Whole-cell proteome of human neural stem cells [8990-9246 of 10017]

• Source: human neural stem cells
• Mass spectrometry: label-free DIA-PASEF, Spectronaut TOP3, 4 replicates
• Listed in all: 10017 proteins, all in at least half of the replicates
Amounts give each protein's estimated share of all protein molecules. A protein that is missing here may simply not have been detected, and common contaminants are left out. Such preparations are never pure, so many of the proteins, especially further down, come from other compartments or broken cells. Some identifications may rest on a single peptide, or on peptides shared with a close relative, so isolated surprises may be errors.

| rank | gene name | name | amount (ppm) | detected in |
| --- | --- | --- | --- | --- |
| 8990 | SMPDL3A | Cyclic GMP-AMP phosphodiesterase SMPDL3A | 5.1 | 3/4 |
| 8991 | VEPH1 | Ventricular zone-expressed PH domain-containing protein homolog 1 | 5.1 | 3/4 |
| 8992 | LINGO1 | Leucine-rich repeat and immunoglobulin-like domain-containing nogo receptor-interacting protein 1 | 5.1 | 4/4 |
| 8993 | CCDC120 | Coiled-coil domain-containing protein 120 | 5 | 3/4 |
| 8994 | EMILIN3 | EMILIN-3 | 5 | 4/4 |
| 8995 | MARK4 | MAP/microtubule affinity-regulating kinase 4 | 5 | 4/4 |
| 8996 | TAB3 | TGF-beta-activated kinase 1 and MAP3K7-binding protein 3 | 5 | 4/4 |
| 8997 | DXO | Decapping and exoribonuclease protein | 5 | 4/4 |
| 8998 | PLEKHA4 | Pleckstrin homology domain-containing family A member 4 | 5 | 4/4 |
| 8999 | RBAK | RB-associated KRAB zinc finger protein | 5 | 4/4 |
| 9000 | ZNF282 | Zinc finger protein 282 | 5 | 4/4 |
| 9001 | C3 | Complement C3 | 5 | 4/4 |
| 9002 | USB1 | U6 snRNA phosphodiesterase 1 | 5 | 4/4 |
| 9003 | SNRK | SNF-related serine/threonine-protein kinase | 5 | 4/4 |
| 9004 | CELF5 | CUGBP Elav-like family member 5 | 5 | 3/4 |
| 9005 | ABCC10 | ATP-binding cassette sub-family C member 10 | 5 | 4/4 |
| 9006 | PLEKHB2 | Pleckstrin homology domain-containing family B member 2 | 5 | 4/4 |
| 9007 | ZMAT3 | Zinc finger matrin-type protein 3 | 5 | 4/4 |
| 9008 | FOLH1 | Glutamate carboxypeptidase 2 | 5 | 3/4 |
| 9009 | CPAMD8 | C3 and PZP-like alpha-2-macroglobulin domain-containing protein 8 | 5 | 4/4 |
| 9010 | TNKS | Poly [ADP-ribose] polymerase tankyrase-1 | 5 | 4/4 |
| 9011 | MED12L | Mediator of RNA polymerase II transcription subunit 12-like protein | 5 | 4/4 |
| 9012 | CDKN1B | Cyclin-dependent kinase inhibitor 1B | 5 | 4/4 |
| 9013 | SRGAP1 | SLIT-ROBO Rho GTPase-activating protein 1 | 5 | 4/4 |
| 9014 | SOCS6 | Suppressor of cytokine signaling 6 | 5 | 4/4 |
| 9015 | MRFAP1L2 | MORF4 family associated protein 1 like 2 | 5 | 3/4 |
| 9016 | IL6ST | Interleukin-6 receptor subunit beta | 5 | 4/4 |
| 9017 | TDRP | Testis development-related protein | 5 | 3/4 |
| 9018 | CDKN3 | Cyclin-dependent kinase inhibitor 3 | 5 | 4/4 |
| 9019 | DNASE1L1 | Deoxyribonuclease-1-like 1 | 5 | 4/4 |
| 9020 | FBXW4 | F-box/WD repeat-containing protein 4 | 5 | 4/4 |
| 9021 | POLH | DNA polymerase eta | 5 | 4/4 |
| 9022 | BCDIN3D | RNA 5'-monophosphate methyltransferase | 4.9 | 4/4 |
| 9023 | PRR5 | Proline-rich protein 5 | 4.9 | 4/4 |
| 9024 | THSD4 | Thrombospondin type-1 domain-containing protein 4 | 4.9 | 4/4 |
| 9025 | B4GALT2 | Beta-1,4-galactosyltransferase 2 | 4.9 | 4/4 |
| 9026 | ZHX3 | Zinc fingers and homeoboxes protein 3 | 4.9 | 4/4 |
| 9027 | RARA | Retinoic acid receptor alpha | 4.9 | 4/4 |
| 9028 | EYA4 | Protein phosphatase EYA4 | 4.9 | 3/4 |
| 9029 | ANKRD26 | Ankyrin repeat domain-containing protein 26 | 4.9 | 4/4 |
| 9030 | ADAT3 | Probable inactive tRNA-specific adenosine deaminase-like protein 3 | 4.9 | 4/4 |
| 9031 | THRA | Thyroid hormone receptor alpha | 4.9 | 4/4 |
| 9032 | ST3GAL4 | CMP-N-acetylneuraminate-beta-galactosamide-alpha-2,3-sialyltransferase 4 | 4.9 | 4/4 |
| 9033 | ZSCAN20 | Zinc finger and SCAN domain-containing protein 20 | 4.9 | 4/4 |
| 9034 | LRP5 | Low-density lipoprotein receptor-related protein 5 | 4.9 | 4/4 |
| 9035 | NGEF | Ephexin-1 | 4.9 | 4/4 |
| 9036 | ANKRD13D | Ankyrin repeat domain-containing protein 13D | 4.9 | 4/4 |
| 9037 | RASSF7 | Ras association domain-containing protein 7 | 4.9 | 4/4 |
| 9038 | GLIS2 | Zinc finger protein GLIS2 | 4.9 | 4/4 |
| 9039 | SPIN2B | Spindlin-2B | 4.9 | 3/4 |
| 9040 | FILIP1L | Filamin A-interacting protein 1-like | 4.9 | 3/4 |
| 9041 | ATXN7L3 | Ataxin-7-like protein 3 | 4.9 | 4/4 |
| 9042 | POC5 | Centrosomal protein POC5 | 4.9 | 4/4 |
| 9043 | CDT1 | DNA replication factor Cdt1 | 4.9 | 4/4 |
| 9044 | ATG2A | Autophagy-related protein 2 homolog A | 4.9 | 4/4 |
| 9045 | BRPF3 | Bromodomain and PHD finger-containing protein 3 | 4.9 | 4/4 |
| 9046 | PEX11G | Peroxisomal membrane protein 11C | 4.9 | 4/4 |
| 9047 | TGFBR3 | Transforming growth factor beta receptor type 3 | 4.9 | 4/4 |
| 9048 | TAFAZZIN | Tafazzin | 4.9 | 4/4 |
| 9049 | BMP1 | Bone morphogenetic protein 1 | 4.9 | 4/4 |
| 9050 | GLIS3 | Zinc finger protein GLIS3 | 4.8 | 4/4 |
| 9051 | UVSSA | UV-stimulated scaffold protein A | 4.8 | 4/4 |
| 9052 | TBC1D10A | TBC1 domain family member 10A | 4.8 | 4/4 |
| 9053 | PACSIN1 | Protein kinase C and casein kinase substrate in neurons protein 1 | 4.8 | 4/4 |
| 9054 | SOS2 | Son of sevenless homolog 2 | 4.8 | 4/4 |
| 9055 | IL17RA | Interleukin-17 receptor A | 4.8 | 4/4 |
| 9056 | C15orf39 | Uncharacterized protein C15orf39 | 4.8 | 3/4 |
| 9057 | ZMYM6 | Zinc finger MYM-type protein 6 | 4.8 | 4/4 |
| 9058 | TIMP2 | Metalloproteinase inhibitor 2 | 4.8 | 4/4 |
| 9059 | ITPR3 | Inositol 1,4,5-trisphosphate-gated calcium channel ITPR3 | 4.8 | 4/4 |
| 9060 | ZNF655 | Zinc finger protein 655 | 4.8 | 4/4 |
| 9061 | POU3F1 | POU domain, class 3, transcription factor 1 | 4.8 | 4/4 |
| 9062 | SEMA4G | Semaphorin-4G | 4.8 | 4/4 |
| 9063 | CAMKK1 | Calcium/calmodulin-dependent protein kinase kinase 1 | 4.8 | 4/4 |
| 9064 | TTLL5 | Tubulin polyglutamylase TTLL5 | 4.8 | 4/4 |
| 9065 | SEC14L1 | SEC14-like protein 1 | 4.8 | 4/4 |
| 9066 | CEP162 | Centrosomal protein of 162 kDa | 4.8 | 4/4 |
| 9067 | LARP1B | La-related protein 1B | 4.8 | 4/4 |
| 9068 | EGFL7 | Epidermal growth factor-like protein 7 | 4.8 | 4/4 |
| 9069 | NTM | Neurotrimin | 4.8 | 4/4 |
| 9070 | PTPRD | Receptor-type tyrosine-protein phosphatase delta | 4.8 | 4/4 |
| 9071 | TM2D2 | TM2 domain-containing protein 2 | 4.8 | 4/4 |
| 9072 | C2orf68 | UPF0561 protein C2orf68 | 4.8 | 4/4 |
| 9073 | EAF1 | ELL-associated factor 1 | 4.8 | 4/4 |
| 9074 | EBF3 | Transcription factor COE3 | 4.8 | 3/4 |
| 9075 | SPIN3 | Spindlin-3 | 4.8 | 4/4 |
| 9076 | FMN2 | Formin-2 | 4.8 | 4/4 |
| 9077 | ZNF697 | Zinc finger protein 697 | 4.8 | 4/4 |
| 9078 | ULK4 | Serine/threonine-protein kinase ULK4 | 4.8 | 4/4 |
| 9079 | ZNF354A | Zinc finger protein 354A | 4.8 | 4/4 |
| 9080 | GPRASP3 | G protein-coupled receptor associated sorting protein 3 | 4.8 | 4/4 |
| 9081 | SEZ6L | Seizure 6-like protein | 4.7 | 2/4 |
| 9082 | DUSP19 | Dual specificity protein phosphatase 19 | 4.7 | 4/4 |
| 9083 | ZUP1 | Zinc finger-containing ubiquitin peptidase 1 | 4.7 | 4/4 |
| 9084 | IGFBP4 | Insulin-like growth factor-binding protein 4 | 4.7 | 3/4 |
| 9085 | GALNT9 | Polypeptide N-acetylgalactosaminyltransferase 9 | 4.7 | 4/4 |
| 9086 | C2CD3 | C2 domain-containing protein 3 | 4.7 | 4/4 |
| 9087 | CNTN1 | Contactin-1 | 4.7 | 4/4 |
| 9088 | TFAP2B | Transcription factor AP-2-beta | 4.7 | 2/4 |
| 9089 | PRAG1 | Inactive tyrosine-protein kinase PRAG1 | 4.7 | 4/4 |
| 9090 | TMEM161B | Transmembrane protein 161B | 4.7 | 4/4 |
| 9091 | MID1IP1 | Mid1-interacting protein 1 | 4.7 | 4/4 |
| 9092 | SLC25A35 | Solute carrier family 25 member 35 | 4.7 | 3/4 |
| 9093 | ZNF518A | Zinc finger protein 518A | 4.7 | 3/4 |
| 9094 | SNX29 | Sorting nexin-29 | 4.7 | 4/4 |
| 9095 | RASSF4 | Ras association domain-containing protein 4 | 4.7 | 4/4 |
| 9096 | ZSCAN12 | Zinc finger and SCAN domain-containing protein 12 | 4.7 | 4/4 |
| 9097 | SPRY1 | Protein sprouty homolog 1 | 4.7 | 4/4 |
| 9098 | WNT7B | Protein Wnt-7b | 4.7 | 4/4 |
| 9099 | NFKBIA | NF-kappa-B inhibitor alpha | 4.7 | 4/4 |
| 9100 | USP12 | Ubiquitin carboxyl-terminal hydrolase 12 | 4.7 | 4/4 |
| 9101 | LRRC75A | Leucine-rich repeat-containing protein 75A | 4.7 | 4/4 |
| 9102 | KRIT1 | Krev interaction trapped protein 1 | 4.7 | 4/4 |
| 9103 | SEMA3C | Semaphorin-3C | 4.7 | 3/4 |
| 9104 | SIDT2 | SID1 transmembrane family member 2 | 4.7 | 4/4 |
| 9105 | SARAF | Store-operated calcium entry-associated regulatory factor | 4.6 | 4/4 |
| 9106 | PPP1R14C | Protein phosphatase 1 regulatory subunit 14C | 4.6 | 4/4 |
| 9107 | SCAND1 | SCAN domain-containing protein 1 | 4.6 | 4/4 |
| 9108 | CYP27C1 | Cytochrome P450 27C1 | 4.6 | 4/4 |
| 9109 | MKNK1 | MAP kinase-interacting serine/threonine-protein kinase 1 | 4.6 | 4/4 |
| 9110 | CREB5 | Cyclic AMP-responsive element-binding protein 5 | 4.6 | 3/4 |
| 9111 | TMEM39A | Transmembrane protein 39A | 4.6 | 4/4 |
| 9112 | SH3PXD2A | SH3 and PX domain-containing protein 2A | 4.6 | 4/4 |
| 9113 | APEX2 | DNA-(apurinic or apyrimidinic site) endonuclease 2 | 4.6 | 4/4 |
| 9114 | ZC3H10 | Zinc finger CCCH domain-containing protein 10 | 4.6 | 4/4 |
| 9115 | SZT2 | KICSTOR complex protein SZT2 | 4.6 | 4/4 |
| 9116 | POTEKP | Putative beta-actin-like protein 3 | 4.6 | 3/4 |
| 9117 | PLCXD1 | PI-PLC X domain-containing protein 1 | 4.6 | 2/4 |
| 9118 | EML6 | Echinoderm microtubule-associated protein-like 6 | 4.6 | 4/4 |
| 9119 | ARHGAP24 | Rho GTPase-activating protein 24 | 4.6 | 2/4 |
| 9120 | MCOLN1 | Mucolipin-1 | 4.6 | 4/4 |
| 9121 | BTBD1 | BTB/POZ domain-containing protein 1 | 4.6 | 4/4 |
| 9122 | PNMA3 | Paraneoplastic antigen Ma3 | 4.6 | 3/4 |
| 9123 | EDIL3 | EGF-like repeat and discoidin I-like domain-containing protein 3 | 4.6 | 4/4 |
| 9124 | JADE3 | Protein Jade-3 | 4.6 | 4/4 |
| 9125 | CEP104 | Centrosomal protein of 104 kDa | 4.6 | 4/4 |
| 9126 | SKIDA1 | SKI/DACH domain-containing protein 1 | 4.6 | 4/4 |
| 9127 | ZNF177 | Zinc finger protein 177 | 4.6 | 4/4 |
| 9128 | NCOA7 | Nuclear receptor coactivator 7 | 4.6 | 4/4 |
| 9129 | GAS2L3 | GAS2-like protein 3 | 4.6 | 4/4 |
| 9130 | DPH2 | 2-(3-amino-3-carboxypropyl)histidine synthase subunit 2 | 4.6 | 4/4 |
| 9131 | PPTC7 | Protein phosphatase PTC7 homolog | 4.6 | 4/4 |
| 9132 | CKS2 | Cyclin-dependent kinases regulatory subunit 2 | 4.6 | 4/4 |
| 9133 | DHRS2 | Dehydrogenase/reductase SDR family member 2, mitochondrial | 4.6 | 4/4 |
| 9134 | GRM5 | Metabotropic glutamate receptor 5 | 4.6 | 3/4 |
| 9135 | MXI1 | Max-interacting protein 1 | 4.6 | 3/4 |
| 9136 | SOX4 | Transcription factor SOX-4 | 4.6 | 4/4 |
| 9137 | MXD4 | Max dimerization protein 4 | 4.6 | 4/4 |
| 9138 | ZNF594 | Zinc finger protein 594 | 4.6 | 4/4 |
| 9139 | E2F1 | Transcription factor E2F1 | 4.6 | 4/4 |
| 9140 | NBR1 | Next to BRCA1 gene 1 protein | 4.5 | 4/4 |
| 9141 | SPRY2 | Protein sprouty homolog 2 | 4.5 | 4/4 |
| 9142 | ST7 | Suppressor of tumorigenicity 7 protein | 4.5 | 4/4 |
| 9143 | SPTLC3 | Serine palmitoyltransferase 3 | 4.5 | 4/4 |
| 9144 | ZNF568 | Zinc finger protein 568 | 4.5 | 4/4 |
| 9145 | HAPLN3 | Hyaluronan and proteoglycan link protein 3 | 4.5 | 4/4 |
| 9146 | ADAMTS7 | A disintegrin and metalloproteinase with thrombospondin motifs 7 | 4.5 | 4/4 |
| 9147 | OAZ2 | Ornithine decarboxylase antizyme 2 | 4.5 | 4/4 |
| 9148 | NFIL3 | Nuclear factor interleukin-3-regulated protein | 4.5 | 3/4 |
| 9149 | KDELR2 | ER lumen protein-retaining receptor 2 | 4.5 | 4/4 |
| 9150 | LDB2 | LIM domain-binding protein 2 | 4.5 | 4/4 |
| 9151 | NAT1 | Arylamine N-acetyltransferase 1 | 4.5 | 4/4 |
| 9152 | APLP1 | Amyloid beta precursor like protein 1 | 4.5 | 4/4 |
| 9153 | XKR6 | XK-related protein 6 | 4.5 | 4/4 |
| 9154 | TMEM121B | Transmembrane protein 121B | 4.5 | 3/4 |
| 9155 | SNX16 | Sorting nexin-16 | 4.5 | 4/4 |
| 9156 | KDM4C | Lysine-specific demethylase 4C | 4.5 | 4/4 |
| 9157 | CEP63 | Centrosomal protein of 63 kDa | 4.5 | 3/4 |
| 9158 | ZNF133 | Zinc finger protein 133 | 4.5 | 4/4 |
| 9159 | VPS13D | Intermembrane lipid transfer protein VPS13D | 4.5 | 4/4 |
| 9160 | ZFP30 | Zinc finger protein 30 homolog | 4.5 | 4/4 |
| 9161 | IL27RA | Interleukin-27 receptor subunit alpha | 4.5 | 4/4 |
| 9162 | KMT2E | Inactive histone-lysine N-methyltransferase 2E | 4.5 | 4/4 |
| 9163 | PIPOX | Peroxisomal sarcosine oxidase | 4.5 | 4/4 |
| 9164 | DALRD3 | DALR anticodon-binding domain-containing protein 3 | 4.5 | 4/4 |
| 9165 | GPR161 | G-protein coupled receptor 161 | 4.5 | 4/4 |
| 9166 | NRP2 | Neuropilin-2 | 4.4 | 4/4 |
| 9167 | VCAM1 | Vascular cell adhesion protein 1 | 4.4 | 3/4 |
| 9168 | ZNF276 | Zinc finger protein 276 | 4.4 | 4/4 |
| 9169 | PKHD1 | Fibrocystin | 4.4 | 2/4 |
| 9170 | DCC | Netrin receptor DCC | 4.4 | 4/4 |
| 9171 | C12orf60 | Uncharacterized protein C12orf60 | 4.4 | 4/4 |
| 9172 | PCDHGC4 | Protocadherin gamma-C4 | 4.4 | 4/4 |
| 9173 | RBBP8 | DNA endonuclease RBBP8 | 4.4 | 4/4 |
| 9174 | PRKAR1B | cAMP-dependent protein kinase type I-beta regulatory subunit | 4.4 | 4/4 |
| 9175 | ZNF829 | Zinc finger protein 829 | 4.4 | 4/4 |
| 9176 | SGCB | Beta-sarcoglycan | 4.4 | 4/4 |
| 9177 | LCP1 | Plastin-2 | 4.4 | 2/4 |
| 9178 | TMEM185B | Transmembrane protein 185B | 4.4 | 4/4 |
| 9179 | ZNF513 | Zinc finger protein 513 | 4.4 | 4/4 |
| 9180 | TOB2 | Protein Tob2 | 4.4 | 4/4 |
| 9181 | TESC | Calcineurin B homologous protein 3 | 4.4 | 4/4 |
| 9182 | THAP10 | THAP domain-containing protein 10 | 4.4 | 4/4 |
| 9183 | NPR2 | Atrial natriuretic peptide receptor 2 | 4.4 | 3/4 |
| 9184 | EFNA3 | Ephrin-A3 | 4.4 | 4/4 |
| 9185 | NAV3 | Neuron navigator 3 | 4.4 | 4/4 |
| 9186 | PTPRM | Receptor-type tyrosine-protein phosphatase mu | 4.4 | 4/4 |
| 9187 | SAYSD1 | SAYSvFN domain-containing protein 1 | 4.4 | 4/4 |
| 9188 | PPP1R14A | Protein phosphatase 1 regulatory subunit 14A | 4.4 | 4/4 |
| 9189 | MINDY2 | Ubiquitin carboxyl-terminal hydrolase MINDY-2 | 4.4 | 4/4 |
| 9190 | SDCCAG8 | Serologically defined colon cancer antigen 8 | 4.4 | 4/4 |
| 9191 | CAPN15 | Calpain-15 | 4.4 | 4/4 |
| 9192 | ZNF234 | Zinc finger protein 234 | 4.4 | 4/4 |
| 9193 | SECISBP2L | Selenocysteine insertion sequence-binding protein 2-like | 4.4 | 4/4 |
| 9194 | JADE1 | Protein Jade-1 | 4.4 | 4/4 |
| 9195 | CEP57L1 | Centrosomal protein CEP57L1 | 4.4 | 3/4 |
| 9196 | SLC16A7 | Monocarboxylate transporter 2 | 4.4 | 3/4 |
| 9197 | CEP68 | Centrosomal protein of 68 kDa | 4.4 | 4/4 |
| 9198 | B4GALT6 | Beta-1,4-galactosyltransferase 6 | 4.4 | 3/4 |
| 9199 | TEPSIN | AP-4 complex accessory subunit Tepsin | 4.4 | 4/4 |
| 9200 | PNMA8B | Paraneoplastic antigen-like protein 8B | 4.3 | 4/4 |
| 9201 | GDPD2 | Glycerophosphoinositol inositolphosphodiesterase GDPD2 | 4.3 | 4/4 |
| 9202 | INO80B | INO80 complex subunit B | 4.3 | 4/4 |
| 9203 | TMEM260 | Protein O-mannosyl-transferase TMEM260 | 4.3 | 4/4 |
| 9204 | VPS13B | Intermembrane lipid transfer protein VPS13B | 4.3 | 4/4 |
| 9205 | KLF10 | Krueppel-like factor 10 | 4.3 | 4/4 |
| 9206 | NPHS2 | Podocin | 4.3 | 4/4 |
| 9207 | BAZ2B | Bromodomain adjacent to zinc finger domain protein 2B | 4.3 | 4/4 |
| 9208 | ZFYVE27 | Protrudin | 4.3 | 4/4 |
| 9209 | SLC25A28 | Mitoferrin-2 | 4.3 | 3/4 |
| 9210 | ZFAND2B | AN1-type zinc finger protein 2B | 4.3 | 4/4 |
| 9211 | ZMAT5 | Zinc finger matrin-type protein 5 | 4.3 | 4/4 |
| 9212 | ZNF395 | Zinc finger protein 395 | 4.3 | 4/4 |
| 9213 | SESN1 | Sestrin-1 | 4.3 | 4/4 |
| 9214 | RSAD1 | Radical S-adenosyl methionine domain-containing protein 1, mitochondrial | 4.3 | 4/4 |
| 9215 | KLHL15 | Kelch-like protein 15 | 4.3 | 4/4 |
| 9216 | ZBTB22 | Zinc finger and BTB domain-containing protein 22 | 4.3 | 4/4 |
| 9217 | MCPH1 | Microcephalin | 4.3 | 4/4 |
| 9218 | NABP1 | SOSS complex subunit B2 | 4.3 | 3/4 |
| 9219 | RNF139 | E3 ubiquitin-protein ligase RNF139 | 4.3 | 4/4 |
| 9220 | ENPP2 | Autotaxin | 4.3 | 4/4 |
| 9221 | CNTROB | Centrobin | 4.3 | 4/4 |
| 9222 | HBP1 | HMG box-containing protein 1 | 4.3 | 4/4 |
| 9223 | ARMC7 | Armadillo repeat-containing protein 7 | 4.2 | 4/4 |
| 9224 | KANK1 | KN motif and ankyrin repeat domain-containing protein 1 | 4.2 | 4/4 |
| 9225 | SNAPC4 | snRNA-activating protein complex subunit 4 | 4.2 | 4/4 |
| 9226 | ZNF212 | Zinc finger protein 212 | 4.2 | 3/4 |
| 9227 | CHFR | E3 ubiquitin-protein ligase CHFR | 4.2 | 4/4 |
| 9228 | RIMS3 | Regulating synaptic membrane exocytosis protein 3 | 4.2 | 4/4 |
| 9229 | FBRSL1 | Fibrosin-1-like protein | 4.2 | 4/4 |
| 9230 | PURG | Purine-rich element-binding protein gamma | 4.2 | 3/4 |
| 9231 | BMPR2 | Bone morphogenetic protein receptor type-2 | 4.2 | 4/4 |
| 9232 | OPRD1 | Delta-type opioid receptor | 4.2 | 3/4 |
| 9233 | PAK5 | Serine/threonine-protein kinase PAK 5 | 4.2 | 4/4 |
| 9234 | TATDN2 | 3'-5' RNA nuclease TATDN2 | 4.2 | 4/4 |
| 9235 | SLC25A23 | Mitochondrial adenyl nucleotide antiporter SLC25A23 | 4.2 | 4/4 |
| 9236 | TRAM1L1 | Translocating chain-associated membrane protein 1-like 1 | 4.2 | 4/4 |
| 9237 | SLC35A5 | UDP-sugar transporter protein SLC35A5 | 4.2 | 3/4 |
| 9238 | SETDB2 | Histone-lysine N-methyltransferase SETDB2 | 4.2 | 2/4 |
| 9239 | MTCL1 | Microtubule cross-linking factor 1 | 4.2 | 4/4 |
| 9240 | SLF2 | SMC5-SMC6 complex localization factor protein 2 | 4.2 | 4/4 |
| 9241 | NKAIN1 | Sodium/potassium-transporting ATPase subunit beta-1-interacting protein 1 | 4.2 | 4/4 |
| 9242 | FCHO1 | F-BAR domain only protein 1 | 4.2 | 4/4 |
| 9243 | MYL12B | Myosin regulatory light chain 12B | 4.2 | 4/4 |
| 9244 | MSRB3 | Methionine-R-sulfoxide reductase B3 | 4.2 | 4/4 |
| 9245 | EVPL | Envoplakin | 4.2 | 2/4 |
| 9246 | LGR5 | Leucine-rich repeat-containing G-protein coupled receptor 5 | 4.2 | 3/4 |